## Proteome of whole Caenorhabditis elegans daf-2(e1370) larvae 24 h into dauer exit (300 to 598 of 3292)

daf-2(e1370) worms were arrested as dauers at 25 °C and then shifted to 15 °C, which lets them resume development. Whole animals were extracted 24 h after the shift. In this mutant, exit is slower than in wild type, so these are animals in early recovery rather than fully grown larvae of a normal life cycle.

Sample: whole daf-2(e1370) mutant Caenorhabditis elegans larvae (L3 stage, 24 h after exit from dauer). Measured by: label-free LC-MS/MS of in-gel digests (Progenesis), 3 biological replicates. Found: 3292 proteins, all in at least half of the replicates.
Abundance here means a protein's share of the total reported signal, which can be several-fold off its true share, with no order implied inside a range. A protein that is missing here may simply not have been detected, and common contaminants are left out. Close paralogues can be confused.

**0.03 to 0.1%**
{"gene": "aagr-3", "name": "Acid Alpha Glucosidase Relate"}
{"gene": "aagr-4", "name": "Acid Alpha Glucosidase Relate"}
{"gene": "abcf-2", "name": "ABC transporter, class F"}
{"gene": "acbp-1", "name": "Acyl-CoA-binding protein homolog 1"}
{"gene": "acdh-10", "name": "Probable medium-chain specific acyl-CoA dehydrogenase 10, mitochondrial"}
{"gene": "acdh-12", "name": "Acyl CoA DeHydrogenase"}
{"gene": "acdh-7", "name": "Acyl CoA DeHydrogenase"}
{"gene": "acs-5", "name": "Fatty Acid CoA Synthetase family"}
{"gene": "ads-1", "name": "Alkyldihydroxyacetonephosphate synthase"}
{"gene": "adss-1", "name": "Adenylosuccinate synthetase"}
{"gene": "alh-13", "name": "Probable delta-1-pyrroline-5-carboxylate synthase"}
{"gene": "alh-3", "name": "10-formyltetrahydrofolate dehydrogenase"}
{"gene": "ampd-1", "name": "Adenosine MonoPhosphate Deaminase homolog"}
{"gene": "ard-1", "name": "Alcohol/Ribitol Dehydrogenase family"}
{"gene": "asp-2", "name": "ASpartyl Protease"}
{"gene": "asp-4", "name": "Aspartic protease 4"}
{"gene": "B0272.3", "name": "Probable 3-hydroxyacyl-CoA dehydrogenase B0272.3"}
{"gene": "B0334.3", "name": "2-hydroxyacyl-CoA lyase"}
{"gene": "C05D11.1", "name": "Uncharacterized protein C05D11.1"}
{"gene": "C06A8.3", "name": "SXP/RAL-2 family protein Ani s 5-like cation-binding domain-containing protein"}
{"gene": "C23G10.2", "name": "RutC family protein C23G10.2"}
{"gene": "C32F10.8", "name": "alanine transaminase"}
{"gene": "cand-1", "name": "Cullin-associated NEDD8-dissociated protein 1"}
{"gene": "cdc-48.1", "name": "Transitional endoplasmic reticulum ATPase homolog 1"}
{"gene": "cdc-48.2", "name": "Transitional endoplasmic reticulum ATPase homolog 2"}
{"gene": "CELE_F28B4.3", "name": "C-type LECtin"}
{"gene": "CELE_F44E5.1", "name": "ATP synthase subunit e, mitochondrial"}
{"gene": "CELE_F44E7.4", "name": "Insulin-degrading enzyme"}
{"gene": "CELE_K10C2.1", "name": "Carboxypeptidase"}
{"gene": "CELE_R02D3.1", "name": "Saccharopine dehydrogenase"}
{"gene": "CELE_R05F9.6", "name": "phosphoglucomutase (alpha-D-glucose-1,6-bisphosphate-dependent)"}
{"gene": "CELE_R06C1.4", "name": "RRM domain-containing protein"}
{"gene": "CELE_R09B3.3", "name": "RRM domain-containing protein"}
{"gene": "CELE_T02H6.11", "name": "Cytochrome b-c1 complex subunit 7"}
{"gene": "CELE_T09B4.8", "name": "Alanine--glyoxylate aminotransferase 2, mitochondrial"}
{"gene": "CELE_T14G8.3", "name": "Uncharacterized protein"}
{"gene": "CELE_Y37E3.10", "name": "Eukaryotic translation initiation factor 2 subunit 1"}
{"gene": "CELE_Y39E4A.3", "name": "2-oxoisovalerate dehydrogenase subunit alpha"}
{"gene": "CELE_Y39G8B.1", "name": "NADP-dependent oxidoreductase domain-containing protein"}
{"gene": "CELE_Y43F4B.5", "name": "Phosphoglucomutase-2"}
{"gene": "CELE_Y57A10A.23", "name": "Thioredoxin domain-containing protein"}
{"gene": "CELE_Y71F9AL.9", "name": "CUE domain-containing protein"}
{"gene": "CELE_ZC247.1", "name": "63 kDa sperm flagellar membrane protein"}
{"gene": "cey-1", "name": "C. Elegans Y-box"}
{"gene": "cif-1", "name": "COP9/Signalosome and eIF3 complex-shared subunit 1"}
{"gene": "copb-2", "name": "Probable coatomer subunit beta'"}
{"gene": "cpl-1", "name": "Cathepsin L-like"}
{"gene": "cri-3", "name": "Conserved regulator of innate immunity protein 3"}
{"gene": "cth-2", "name": "Putative cystathionine gamma-lyase 2"}
{"gene": "ctps-1", "name": "CTP synthase"}
{"gene": "cyc-1", "name": "CYtochrome C"}
{"gene": "cysl-2", "name": "Bifunctional L-3-cyanoalanine synthase/cysteine synthase"}
{"gene": "daf-22", "name": "Non-specific lipid-transfer protein-like 2"}
{"gene": "dars-1", "name": "Aspartate--tRNA ligase, cytoplasmic"}
{"gene": "dhc-1", "name": "Dynein heavy chain, cytoplasmic"}
{"gene": "dpy-11", "name": "DumPY: shorter than wild-type"}
{"gene": "dpy-18", "name": "Prolyl 4-hydroxylase subunit alpha-1"}
{"gene": "ech-6", "name": "Probable enoyl-CoA hydratase, mitochondrial"}
{"gene": "eef-1B.1", "name": "Probable elongation factor 1-beta/1-delta 1"}
{"gene": "eif-3.B", "name": "Eukaryotic translation initiation factor 3 subunit B"}
{"gene": "eif-3.D", "name": "Eukaryotic translation initiation factor 3 subunit D"}
{"gene": "F09E5.3", "name": "Putative deoxyribose-phosphate aldolase"}
{"gene": "F37C4.5", "name": "Protein F37C4.5"}
{"gene": "F38B2.4", "name": "Adenylate kinase isoenzyme 1"}
{"gene": "F58F12.1", "name": "ATP synthase subunit delta, mitochondrial"}
{"gene": "fars-3", "name": "Phenylalanine--tRNA ligase beta subunit"}
{"gene": "fat-2", "name": "Delta(12) fatty acid desaturase fat-2"}
{"gene": "fkb-2", "name": "Peptidyl-prolyl cis-trans isomerase"}
{"gene": "fkb-6", "name": "FK506-Binding protein family"}
{"gene": "fln-1", "name": "FiLamiN (Actin binding protein) homolog"}
{"gene": "gale-1", "name": "UDP-glucose 4-epimerase"}
{"gene": "gars-1", "name": "Glycine--tRNA ligase"}
{"gene": "gcst-1", "name": "Aminomethyltransferase"}
{"gene": "gfi-1", "name": "GEI-4 (Four) Interacting protein"}
{"gene": "gpd-3", "name": "Glyceraldehyde-3-phosphate dehydrogenase 3"}
{"gene": "grk-2", "name": "G protein-coupled receptor kinase 2"}
{"gene": "gsr-1", "name": "Glutathione reductase, mitochondrial"}
{"gene": "gst-5", "name": "Probable glutathione S-transferase 5"}
{"gene": "gst-7", "name": "Probable glutathione S-transferase 7"}
{"gene": "gtbp-1", "name": "Ras GTPase-activating protein-binding protein gtbp-1"}
{"gene": "hpd-1", "name": "4-hydroxyphenylpyruvate dioxygenase"}
{"gene": "hrp-2", "name": "HnRNP A1 homolog"}
{"gene": "ifg-1", "name": "Initiation Factor 4G (EIF4G) family"}
{"gene": "immt-1", "name": "MICOS complex subunit MIC60-1"}
{"gene": "isp-1", "name": "Cytochrome b-c1 complex subunit Rieske, mitochondrial"}
{"gene": "K12H4.7", "name": "Putative serine protease K12H4.7"}
{"gene": "kars-1", "name": "Lysine--tRNA ligase"}
{"gene": "kin-2", "name": "cAMP-dependent protein kinase regulatory subunit"}
{"gene": "lap-2", "name": "Putative aminopeptidase W07G4.4"}
{"gene": "larp-1", "name": "La-related protein 1"}
{"gene": "lars-1", "name": "Leucine--tRNA ligase"}
{"gene": "lbp-9", "name": "Lipid Binding Protein"}
{"gene": "lec-2", "name": "Galectin"}
{"gene": "lec-5", "name": "Galectin"}
{"gene": "let-754", "name": "Adenylate kinase"}
{"gene": "lev-11", "name": "Tropomyosin isoforms a/b/d/f"}
{"gene": "lmn-1", "name": "Lamin-1"}
{"gene": "ltah-1.1", "name": "Aminopeptidase ltah-1.1"}
{"gene": "mig-6", "name": "Papilin"}
{"gene": "nars-1", "name": "Asparagine--tRNA ligase, cytoplasmic"}
{"gene": "noah-1", "name": "NOmpA Homolog (Drosophila nompA: no mechanoreceptor potential A)"}
{"gene": "nol-5", "name": "NucleOLar protein"}
{"gene": "nol-56", "name": "Nucleolar protein 56"}
{"gene": "nra-4", "name": "Nicotinic receptor-associated protein 4"}
{"gene": "nuo-2", "name": "NADH Ubiquinone Oxidoreductase"}
{"gene": "nuo-4", "name": "NADH Ubiquinone Oxidoreductase"}
{"gene": "nuo-5", "name": "NADH Ubiquinone Oxidoreductase"}
{"gene": "paa-1", "name": "Probable serine/threonine-protein phosphatase PP2A regulatory subunit"}
{"gene": "pas-1", "name": "Proteasome subunit alpha type-6"}
{"gene": "pas-4", "name": "Proteasome subunit alpha type-7"}
{"gene": "pas-5", "name": "Proteasome subunit alpha type-5"}
{"gene": "pas-6", "name": "Proteasome subunit alpha type-1"}
{"gene": "pas-7", "name": "Proteasome subunit alpha type-3"}
{"gene": "pfn-1", "name": "Profilin-1"}
{"gene": "phb-2", "name": "Mitochondrial prohibitin complex protein 2"}
{"gene": "plin-1", "name": "Perilipin-1 homolog"}
{"gene": "plp-1", "name": "Transcriptional activator plp-1"}
{"gene": "pmt-1", "name": "Phosphoethanolamine N-methyltransferase 1"}
{"gene": "prdx-3", "name": "Probable peroxiredoxin prdx-3"}
{"gene": "qars-1", "name": "Probable glutamine--tRNA ligase"}
{"gene": "rab-1", "name": "RAB family"}
{"gene": "ran-1", "name": "GTP-binding nuclear protein ran-1"}
{"gene": "ribo-1", "name": "Dolichyl-diphosphooligosaccharide--protein glycosyltransferase subunit 1"}
{"gene": "rmd-2", "name": "Regulator of Microtubule Dynamics"}
{"gene": "rme-1", "name": "Receptor Mediated Endocytosis"}
{"gene": "rpl-11.2", "name": "Large ribosomal subunit protein uL5B"}
{"gene": "rpl-28", "name": "Large ribosomal subunit protein eL28"}
{"gene": "rpl-36A", "name": "Large ribosomal subunit protein eL42"}
{"gene": "rpl-38", "name": "Large ribosomal subunit protein eL38"}
{"gene": "rpn-2", "name": "26S proteasome non-ATPase regulatory subunit 1"}
{"gene": "rpn-3", "name": "26S proteasome non-ATPase regulatory subunit 3"}
{"gene": "rpn-9", "name": "Proteasome Regulatory Particle, Non-ATPase-like"}
{"gene": "rps-21", "name": "Small ribosomal subunit protein eS21"}
{"gene": "rps-27A", "name": "Ubiquitin-like protein 1-ribosomal protein eS31 fusion protein"}
{"gene": "rps-29", "name": "Ribosomal Protein, Small subunit"}
{"gene": "sars-1", "name": "Probable serine--tRNA ligase, cytoplasmic"}
{"gene": "sdha-2", "name": "Succinate dehydrogenase [ubiquinone] flavoprotein subunit, mitochondrial"}
{"gene": "sec-23", "name": "Yeast SEC homolog"}
{"gene": "sec-61", "name": "Yeast SEC homolog"}
{"gene": "sgt-1", "name": "Small Glutamine-rich Tetratrico repeat protein"}
{"gene": "sip-1", "name": "Stress-induced protein 1"}
{"gene": "snu-13", "name": "Small nuclear ribonucleoprotein associated homolog 13"}
{"gene": "sti-1", "name": "Stress-induced-phosphoprotein 1"}
{"gene": "sucl-1", "name": "Succinate--CoA ligase [ADP/GDP-forming] subunit alpha, mitochondrial"}
{"gene": "sym-1", "name": "SYM-1 protein"}
{"gene": "tars-1", "name": "Threonyl Amino-acyl tRNA Synthetase"}
{"gene": "tba-2", "name": "Tubulin alpha-2 chain"}
{"gene": "tcc-1", "name": "Transmembrane and Coiled-Coil protein"}
{"gene": "tpp-2", "name": "Tripeptidyl-peptidase 2"}
{"gene": "trap-1", "name": "TRanslocon-Associated Protein"}
{"gene": "trap-2", "name": "Translocon-associated protein subunit beta"}
{"gene": "ttn-1", "name": "Titin homolog"}
{"gene": "ucr-2.2", "name": "Ubiquinol-Cytochrome c oxidoReductase complex"}
{"gene": "uggt-1", "name": "UDP-Glucose Glycoprotein glucosylTransferase"}
{"gene": "vha-14", "name": "V-type proton ATPase subunit D"}
{"gene": "vha-2", "name": "V-type proton ATPase 16 kDa proteolipid subunit 2/3"}
{"gene": "vha-9", "name": "Probable V-type proton ATPase subunit F"}
{"gene": "Y54F10AM.8", "name": "Putative phospholipase B-like 3"}

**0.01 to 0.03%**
{"gene": "abce-1", "protein": "ABC transporter, class E"}
{"gene": "acdh-3", "protein": "Acyl CoA DeHydrogenase"}
{"gene": "acox-1.2", "protein": "Acyl-coenzyme A oxidase acox-1.2"}
{"gene": "acox-1.5", "protein": "Probable acyl-coenzyme A oxidase acox-1.5"}
{"gene": "act-1", "protein": "Actin-1"}
{"gene": "adsl-1", "protein": "Adenylosuccinate lyase"}
{"gene": "alx-1", "protein": "Apoptosis-linked gene 2-interacting protein X 1"}
{"gene": "apb-1", "protein": "AP complex subunit beta"}
{"gene": "app-1", "protein": "Xaa-Pro aminopeptidase app-1"}
{"gene": "apy-1", "protein": "Apyrase apy-1"}
{"gene": "arf-1", "protein": "ADP-ribosylation factor 1-like 2"}
{"gene": "arf-3", "protein": "ADP-Ribosylation Factor related"}
{"gene": "argk-1", "protein": "ARGinine Kinase"}
{"gene": "arp-1", "protein": "Actin-Related Proteins"}
{"gene": "atic-1", "protein": "5-Aminoimidazole-4-carboxamide ribonucleotide formylTransferase/IMP Cyclohydrolase homolog"}
{"gene": "atp-4", "protein": "ATP synthase subunit"}
{"gene": "C01B10.11", "protein": "DUF7596 domain-containing protein"}
{"gene": "C01F1.3", "protein": "dTDP-D-glucose 4,6-dehydratase"}
{"gene": "C14B9.2", "protein": "Probable protein disulfide-isomerase A4"}
{"gene": "C14F11.6", "protein": "dTDP-4-dehydrorhamnose 3,5-epimerase"}
{"gene": "C16A3.5", "protein": "NADH dehydrogenase [ubiquinone] 1 beta subcomplex subunit 9"}
{"gene": "C34E7.4", "protein": "GM2 Activator Protein family member"}
{"gene": "calu-1", "protein": "CALUmenin (Calcium-binding protein) homolog"}
{"gene": "cars-1", "protein": "Cysteinyl Amino-acyl tRNA Synthetase"}
{"gene": "CELE_F20G2.2", "protein": "DeHydrogenases, Short chain"}
{"gene": "CELE_F49E2.5", "protein": "Nucleolar protein 16"}
{"gene": "CELE_F55B11.1", "protein": "xanthine dehydrogenase"}
{"gene": "CELE_F59C6.5", "protein": "NADH dehydrogenase [ubiquinone] 1 beta subcomplex subunit 10"}
{"gene": "CELE_K04C2.2", "protein": "DNA polymerase V"}
{"gene": "CELE_K07E3.4", "protein": "formate--tetrahydrofolate ligase"}
{"gene": "CELE_K08E3.5", "protein": "UTP--glucose-1-phosphate uridylyltransferase"}
{"gene": "CELE_R151.2", "protein": "ribose-phosphate diphosphokinase"}
{"gene": "CELE_Y16B4A.2", "protein": "Carboxypeptidase"}
{"gene": "CELE_Y38F2AR.9", "protein": "Protein transport protein Sec61 subunit beta"}
{"gene": "CELE_Y39G10AR.8", "protein": "protein-synthesizing GTPase"}
{"gene": "CELE_Y53G8AL.2", "protein": "NADH dehydrogenase [ubiquinone] 1 alpha subcomplex subunit 9, mitochondrial"}
{"gene": "CELE_Y55F3AM.13", "protein": "FH2 domain-containing protein"}
{"gene": "CELE_Y71G12B.6", "protein": "NAD(P)-binding domain-containing protein"}
{"gene": "cmd-1", "protein": "Calmodulin"}
{"gene": "cox-5A", "protein": "Cytochrome c oxidase subunit 5A, mitochondrial"}
{"gene": "cpr-5", "protein": "Cathepsin B-like cysteine proteinase 5"}
{"gene": "cpz-1", "protein": "Cathepsin Z-1"}
{"gene": "ctl-2", "protein": "Peroxisomal catalase 1"}
{"gene": "ctsa-1.2", "protein": "Serine carboxypeptidase ctsa-1.2"}
{"gene": "cysl-1", "protein": "Cysteine synthase 1"}
{"gene": "dao-2", "protein": "Dauer or Aging adult Overexpression"}
{"gene": "ddx-17", "protein": "DEAD boX helicase homolog"}
{"gene": "deb-1", "protein": "Vinculin"}
{"gene": "dhs-9", "protein": "DeHydrogenases, Short chain"}
{"gene": "dig-1", "protein": "Mesocentin"}
{"gene": "dnpp-1", "protein": "Aspartyl aminopeptidase"}
{"gene": "dpt-1", "protein": "Dipeptidyl Peptidase Three"}
{"gene": "ech-7", "protein": "Enoyl-CoA Hydratase"}
{"gene": "eif-3.E", "protein": "Eukaryotic translation initiation factor 3 subunit E"}
{"gene": "eif-3.G", "protein": "Eukaryotic translation initiation factor 3 subunit G"}
{"gene": "eif-3.H", "protein": "Eukaryotic translation initiation factor 3 subunit H"}
{"gene": "eif-3.I", "protein": "Eukaryotic translation initiation factor 3 subunit I"}
{"gene": "eif-3.K", "protein": "Eukaryotic translation initiation factor 3 subunit K"}
{"gene": "elo-6", "protein": "Long chain fatty acid elongase 6"}
{"gene": "emb-8", "protein": "NADPH--cytochrome P450 reductase"}
{"gene": "erfa-1", "protein": "Eukaryotic peptide chain release factor subunit 1"}
{"gene": "erfa-3", "protein": "Eukaryotic Release FActor homolog"}
{"gene": "F26H9.5", "protein": "Probable phosphoserine aminotransferase"}
{"gene": "F53E2.2", "protein": "Actin-depolymerizing factor 1, isoforms a/b"}
{"gene": "fars-1", "protein": "Phenylalanyl Amino-acyl tRNA Synthetase"}
{"gene": "fkb-1", "protein": "Peptidyl-prolyl cis-trans isomerase"}
{"gene": "gfm-1", "protein": "Elongation factor G, mitochondrial"}
{"gene": "glb-1", "protein": "Globin-like protein"}
{"gene": "gmpr-1", "protein": "GMP reductase"}
{"gene": "gpd-4", "protein": "Glyceraldehyde-3-phosphate dehydrogenase 4"}
{"gene": "gpx-2", "protein": "Glutathione peroxidase 2"}
{"gene": "gspd-1", "protein": "Glucose-6-phosphate 1-dehydrogenase"}
{"gene": "gst-1", "protein": "Glutathione S-transferase P"}
{"gene": "gst-20", "protein": "Glutathione S-Transferase"}
{"gene": "gst-27", "protein": "Glutathione S-Transferase"}
{"gene": "gst-36", "protein": "Probable glutathione S-transferase gst-36"}
{"gene": "gst-4", "protein": "Glutathione S-transferase 4"}
{"gene": "gst-42", "protein": "Probable maleylacetoacetate isomerase"}
{"gene": "hars-1", "protein": "Histidine--tRNA ligase"}
{"gene": "hip-1", "protein": "Hsp-70 Interacting Protein homolog"}
{"gene": "hpo-29", "protein": "N-alpha-acetyltransferase 16, NatA auxiliary subunit"}
{"gene": "hprt-1", "protein": "Hypoxanthine PhosphoRibosylTransferase homolog"}
{"gene": "hsp-4", "protein": "Endoplasmic reticulum chaperone BiP homolog"}
{"gene": "ifb-1", "protein": "Intermediate filament protein ifb-1"}
{"gene": "iffb-1", "protein": "Eukaryotic translation initiation factor eIF5B"}
{"gene": "kin-3", "protein": "Casein kinase II subunit alpha"}
{"gene": "lmp-1", "protein": "LAMP family protein lmp-1"}
{"gene": "lpr-3", "protein": "LiPocalin-Related protein"}
{"gene": "maoc-1", "protein": "MAO-C-like dehydratase domain"}
{"gene": "mars-1", "protein": "Methionine--tRNA ligase, cytoplasmic"}
{"gene": "mccc-1", "protein": "MethylCrotonoyl-Coenzyme A Carboxylase (Alpha)"}
{"gene": "mec-7", "protein": "Tubulin beta-1 chain"}
{"gene": "mmcm-1", "protein": "Probable methylmalonyl-CoA mutase, mitochondrial"}
{"gene": "mog-1", "protein": "Probable pre-mRNA-splicing factor ATP-dependent RNA helicase mog-1"}
{"gene": "mtch-1", "protein": "MiTochondrial Carrier Homolog"}
{"gene": "mthf-1", "protein": "Probable methylenetetrahydrofolate reductase (NADPH)"}
{"gene": "mua-6/ifa-3", "protein": "Intermediate filament protein ifa-2"}
{"gene": "nep-17", "protein": "NEPrilysin metallopeptidase family"}
{"gene": "nkb-3", "protein": "Na+/K+ ATPase, Beta subunit"}
{"gene": "noah-2", "protein": "NOmpA Homolog (Drosophila nompA: no mechanoreceptor potential A)"}
{"gene": "nog-1", "protein": "Nucleolar GTP-binding protein 1"}
{"gene": "ostb-1", "protein": "Dolichyl-diphosphooligosaccharide--protein glycosyltransferase 48 kDa subunit"}
{"gene": "paic-1", "protein": "Probable multifunctional protein ADE2"}
{"gene": "pas-3", "protein": "Proteasome subunit alpha type-4"}
{"gene": "pbs-5", "protein": "Proteasome subunit pbs-5"}
{"gene": "pdhk-2", "protein": "Probable [pyruvate dehydrogenase (acetyl-transferring)] kinase, mitochondrial"}
{"gene": "pfn-2", "protein": "Profilin-2"}
{"gene": "pfn-3", "protein": "Profilin-3"}
{"gene": "prp-8", "protein": "Pre-mRNA-splicing factor 8 homolog"}
{"gene": "pud-4", "protein": "Protein Up-regulated in Daf-2(Gf)"}
{"gene": "puf-12", "protein": "Pumilio domain-containing protein 12"}
{"gene": "rab-11.1", "protein": "Ras-related protein rab-11.1"}
{"gene": "rars-1", "protein": "Arginyl(R) Amino-acyl tRNA Synthetase"}
{"gene": "rpn-12", "protein": "26S proteasome non-ATPase regulatory subunit 8"}
{"gene": "rpn-6.1", "protein": "Probable 26S proteasome regulatory subunit rpn-6.1"}
{"gene": "rpn-7", "protein": "26S proteasome non-ATPase regulatory subunit 6"}
{"gene": "rpn-8", "protein": "Proteasome Regulatory Particle, Non-ATPase-like"}
{"gene": "rps-30", "protein": "Ribosomal Protein, Small subunit"}
{"gene": "rpt-1", "protein": "26S proteasome regulatory subunit 7"}
{"gene": "rpt-3", "protein": "Probable 26S proteasome regulatory subunit 6B"}
{"gene": "rpt-4", "protein": "Probable 26S proteasome regulatory subunit 10B"}
{"gene": "rpt-5", "protein": "26S protease regulatory subunit 6A"}
{"gene": "rpt-6", "protein": "26S proteasome regulatory subunit 8"}
{"gene": "sca-1", "protein": "Calcium-transporting ATPase"}
{"gene": "sec-24.1", "protein": "Yeast SEC homolog"}
{"gene": "snrp-200", "protein": "U5 small nuclear ribonucleoprotein 200 kDa helicase"}
{"gene": "spc-1", "protein": "SPeCtrin"}
{"gene": "srpa-72", "protein": "Signal recognition particle subunit SRP72"}
{"gene": "tag-173", "protein": "2-oxoisovalerate dehydrogenase subunit beta, mitochondrial"}
{"gene": "tba-1", "protein": "TuBulin, Alpha"}
{"gene": "tbb-1", "protein": "TuBulin, Beta"}
{"gene": "tbb-2", "protein": "Tubulin beta-2 chain"}
{"gene": "ttr-15", "protein": "Transthyretin-like protein 15"}
{"gene": "ttr-16", "protein": "Transthyretin-like protein 16"}
{"gene": "ugt-62", "protein": "UDP-glucuronosyltransferase"}
{"gene": "umps-1", "protein": "Uridine 5'-monophosphate synthase"}
{"gene": "unc-116", "protein": "Kinesin heavy chain"}
{"gene": "unc-27", "protein": "Troponin I 2"}
{"gene": "unc-60", "protein": "Actin-depolymerizing factor 2, isoform c"}
{"gene": "upb-1", "protein": "UreidoPropionase Beta"}
{"gene": "ZK1307.1", "protein": "Uncharacterized protein ZK1307.1"}